## 2-methoxy-6-polyprenyl-1,4-benzoquinol methylase, mitochondrial (COQ5) in Equus caballus

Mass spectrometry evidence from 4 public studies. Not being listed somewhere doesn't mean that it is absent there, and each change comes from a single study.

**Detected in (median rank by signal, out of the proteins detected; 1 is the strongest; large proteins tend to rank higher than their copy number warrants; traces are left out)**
- right ventricle [#420 of 4600 (1 study)]
- left ventricle [#610 of 3600 (2 studies, 400 to 820)]
- right atrium [#700 of 3900 (2 studies, 510 to 880)]
- left atrium [#890 of 3100 (3 studies, 500 to 1300)]
- common digital extensor tendon [#1900 of 3800 (1 study)]
- superficial digital flexor tendon [#2100 of 4600 (1 study)]
- deep digital flexor tendon [#2100 of 3900 (1 study)]